TG 16:0_16:1_20:3

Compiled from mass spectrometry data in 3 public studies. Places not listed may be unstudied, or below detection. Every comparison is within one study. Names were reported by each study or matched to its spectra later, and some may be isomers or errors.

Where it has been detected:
whole organism (Caenorhabditis elegans)  1 study
blood plasma (Homo sapiens)  1 study
lung (Mus musculus)  1 study
lung (Mus musculus with Mycobacterium tuberculosis)  1 study

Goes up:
diabetic kidney disease vs healthy control — blood plasma of adult human donors — 1.5-fold (n=15)

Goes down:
12 weeks after Mycobacterium tuberculosis infection vs uninfected — lung of adult female BALB/c mice — 3.2-fold (n=5)
day 12 vs day 2 of adulthood, control RNAi — whole Caenorhabditis elegans worms fed RNAi bacteria — 1.8-fold (n=5)